SIC1 Protein SIC1 in Saccharomyces cerevisiae

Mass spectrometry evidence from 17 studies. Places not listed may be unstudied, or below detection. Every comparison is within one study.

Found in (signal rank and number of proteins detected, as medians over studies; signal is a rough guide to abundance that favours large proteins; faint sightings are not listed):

  colonies	#1300 of 2500 (1 study)
  cultured cells	#2200 of 3700 (6 studies, 510 to 3000)

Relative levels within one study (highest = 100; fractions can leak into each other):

  fractions of cultured cells: 30 kDa filter retentate 100, 50 kDa filter retentate 61, 100 kDa filter retentate 26

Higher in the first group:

  heat stress 37 °C for 30 min vs 25 °C, both with bortezomib, in Saccharomyces cerevisiae cells in culture, treated with bortezomib: 2.7-fold (n=3)
  ups1Δ vs wild type, in Saccharomyces cerevisiae cells grown in synthetic complete glucose medium: 1.5-fold (n=4)
  37 °C for 60 min vs 25 °C, Hsf1-depleted Msn2/4-deleted cells, in Saccharomyces cerevisiae cells: quantified only in Mutant soluble 37C (n=3)
  2 h glycerol at 37°C vs glucose, wild type, in Saccharomyces cerevisiae BY4741 cells: 1.6-fold (n=4)
  PSD1 overexpression import stress vs no stress, in whole-cell lysates of W303 yeast expressing V5-Pdr3: 2.7-fold (n=3)

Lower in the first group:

  2 h recovery vs YPE growth, wild type, in Saccharomyces cerevisiae cells: 4.4-fold (n=3)
  atg13 deletion vs wild type, both under nitrogen starvation, in Saccharomyces cerevisiae W303-derived yeast cells: 3.6-fold (n=3)
  atg13 pho81 double deletion vs wild type, both under nitrogen starvation, in Saccharomyces cerevisiae W303-derived yeast cells: 3-fold (n=3)

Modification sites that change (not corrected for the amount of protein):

  S191 phosphorylation (P38634): nocodazole mitotic arrest (90 min) vs early S-phase (30 min) after release from G1, in W303 Saccharomyces cerevisiae cells synchronized in G1 with alpha factor and released: 1.9-fold lower (n=3)
  S191 phosphorylation (P38634): starvation vs exponential growth, in Saccharomyces cerevisiae BY4741 cells: 2.5-fold higher (n=2)
  S198 phosphorylation (P38634): nitrogen starvation vs exponential growth, wild type, in Saccharomyces cerevisiae wild-type cells grown in synthetic dextrose complete medium: 1.8-fold higher (n=6)
  S201 phosphorylation (P38634): nocodazole mitotic arrest (90 min) vs early S-phase (30 min) after release from G1, in W303 Saccharomyces cerevisiae cells synchronized in G1 with alpha factor and released: 1.6-fold lower (n=3)
  S201 phosphorylation (P38634): heat shock vs exponential growth, both untreated, in Saccharomyces cerevisiae cells grown in SD medium: 32-fold lower (n=3)
  S201 phosphorylation (P38634): starvation vs exponential growth, in Saccharomyces cerevisiae BY4741 cells: 1.5-fold higher (n=2)
  T173 phosphorylation (P38634): nocodazole mitotic arrest (90 min) vs early S-phase (30 min) after release from G1, in W303 Saccharomyces cerevisiae cells synchronized in G1 with alpha factor and released: 1.6-fold lower (n=3)
  T173 phosphorylation (P38634): starvation vs exponential growth, in Saccharomyces cerevisiae BY4741 cells: 2.6-fold higher (n=2)
  T33 phosphorylation (P38634): nitrogen starvation vs exponential growth, wild type, in Saccharomyces cerevisiae wild-type cells grown in synthetic dextrose complete medium: 4.4-fold lower (n=6)
  T33 phosphorylation (P38634): starvation vs exponential growth, in Saccharomyces cerevisiae BY4741 cells: 4.3-fold higher (n=2)
  T45 phosphorylation (P38634): nitrogen starvation vs exponential growth, wild type, in Saccharomyces cerevisiae wild-type cells grown in synthetic dextrose complete medium: 2.8-fold lower (n=6)
  T5 phosphorylation (P38634): nitrogen starvation vs exponential growth, wild type, in Saccharomyces cerevisiae wild-type cells grown in synthetic dextrose complete medium: 1.6-fold lower (n=6)